== LOC100512873, Antileukoproteinase, Sus scrofa [I3LS74] ==

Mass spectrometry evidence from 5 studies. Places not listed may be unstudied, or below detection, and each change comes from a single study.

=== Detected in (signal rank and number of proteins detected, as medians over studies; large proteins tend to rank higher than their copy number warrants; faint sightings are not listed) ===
* airway leukocytes; no. 420 of 2400 (1 study)
* lung; no. 1400 of 2800 (2 studies, 450 to 2200)
* lung; no. 3200 of 6100 (1 study)
* liver; no. 3500 of 5600 (1 study)

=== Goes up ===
* endpoint after lavage and harmful ventilation vs before injury, in lung biopsies of anaesthetised Yorkshire pigs: 3.4× (n=2)